**Cacng1 (Voltage-dependent calcium channel gamma-1 subunit), Mus musculus [O70578]**

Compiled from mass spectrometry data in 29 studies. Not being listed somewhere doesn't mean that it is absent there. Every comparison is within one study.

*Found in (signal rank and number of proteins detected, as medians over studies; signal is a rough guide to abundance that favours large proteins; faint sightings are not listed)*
* tibialis anterior muscle [rank 540 of 2000 (3 studies, 460 to 1300)]
* skeletal muscle [rank 860 of 3500 (8 studies, middle half 640 to 980)]
* C2C12 myotubes [rank 1300 of 4700 (2 studies, 540 to 2000)]
* gastrocnemius muscle [rank 1200 of 3400 (5 studies, 350 to 2000)]
* C2C12 cells [rank 1800 of 7200 (1 study)]
* triceps brachii muscle [rank 1100 of 2000 (1 study)]
* skeletal muscle fibers [rank 1100 of 1700 (2 studies, 910 to 1200)]
* rectus femoris muscle [rank 1500 of 2700 (1 study)]
* soleus muscle [rank 2900 of 4200 (3 studies, 1200 to 3100)]
* muscle stem cells [rank 3500 of 5900 (2 studies, 2500 to 4500)]

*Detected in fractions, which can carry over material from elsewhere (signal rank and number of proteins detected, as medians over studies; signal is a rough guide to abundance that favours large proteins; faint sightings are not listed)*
* skeletal muscle, soluble fraction [rank 750 of 3100 (1 study)]
* C2C12 cells, cytoplasm [rank 1800 of 6900 (1 study)]

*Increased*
* primary myoblasts isolated from mouse gastrocnemius muscle and expanded in culture | ERK inhibitor (24 h) vs DMSO | 20× (n=3)

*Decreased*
* quadriceps muscle of young mice | voluntary wheel running vs sedentary, female mice at ZT16 | 1.6× (n=3)